Fen1 Flap endonuclease 1, Rattus norvegicus [Q5XIP6]

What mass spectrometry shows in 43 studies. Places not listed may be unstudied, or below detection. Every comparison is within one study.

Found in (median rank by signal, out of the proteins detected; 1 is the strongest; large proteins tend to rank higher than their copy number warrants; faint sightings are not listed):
- INS-1 cells — #280 of 5000 (1 study)
- INS-1E cells — #550 of 6300 (2 studies, 470 to 620)
- thymus — #450 of 3800 (1 study)
- INS-1 832/13 cells — #420 of 3200 (1 study)
- astrocytes — #570 of 3700 (1 study)
- heart primordium — #1200 of 7200 (1 study)
- RCS cells — #800 of 3400 (1 study)
- NR8383 cells — #880 of 3700 (2 studies, 850 to 900)
- PC12 cells — #890 of 3600 (3 studies, 380 to 1200)
- primitive heart tube — #1400 of 7100 (1 study)
- spleen — #980 of 2600 (1 study)
- cultured neuronal cells — #1600 of 6300 (1 study)
- cerebellum molecular layer — #1700 of 5100 (1 study)
- C6 cells — #870 of 1300 (1 study)
- NR8383 macrophages — #900 of 1300 (1 study)
- cardiomyocytes — #1600 of 3500 (4 studies, 880 to 1800)
- submandibular gland — #2000 of 4700 (1 study)
- ovary — #1400 of 2400 (1 study)
- cerebellar white matter — #2300 of 4900 (1 study)
- cardiac fibroblasts — #1800 of 2800 (1 study)
- testis — #1900 of 2900 (3 studies, 1800 to 3400)
- lung — #2600 of 5100 (3 studies, 1700 to 3000)
- bone marrow mesenchymal stromal cells — #3200 of 7300 (1 study)
- cortical neurons — #2600 of 4700 (1 study)
- kidney — #3300 of 7600 (2 studies, 2900 to 3800)
- prostate — #2400 of 3900 (1 study)
- atrial cardiomyocytes — #2600 of 4400 (1 study)
- neurointermediate lobe of pituitary — #3400 of 7400 (2 studies, 3200 to 3500)
- lateral septum — #2400 of 3800 (1 study)
- hippocampus — #3500 of 8000 (3 studies, 3300 to 3800)
- glomerulus — #3500 of 6200 (1 study)
- kidney tubules — #3900 of 5900 (1 study)
- frontal cortex — #4500 of 6700 (1 study)

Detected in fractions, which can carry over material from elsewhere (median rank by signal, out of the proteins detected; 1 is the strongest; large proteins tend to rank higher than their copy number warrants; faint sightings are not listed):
- cultured neuronal cells, culture medium — #99 of 2900 (1 study)
- INS-1E cells, cytoplasm — #330 of 6800 (1 study)
- INS-1E cells, membranes — #480 of 9300 (1 study)
- PC12 cells, culture medium — #300 of 1600 (2 studies, 210 to 390)
- INS-1E cells, nucleus — #2500 of 9300 (1 study)

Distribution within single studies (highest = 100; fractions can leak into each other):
- fractions of INS-1E cells: cytoplasm 100, membranes 53, whole 49, nucleus 6

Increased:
- pregnancy (day 18 of gestation) vs non-pregnant, in liver of adult female Wistar rats: 2.2× (n=7)

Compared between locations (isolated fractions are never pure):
- cardiac fibroblasts vs cardiomyocytes, in Rattus norvegicus: 1.8× lower (n=3)
- defect callus with scaffold vs contralateral bone, diabetic rats, 21 days, in femoral bone tissue of rats: 1.8× lower (n=4)
- nucleus vs total lysate, in Rattus norvegicus INS-1E cells: 7.8× lower (n=3)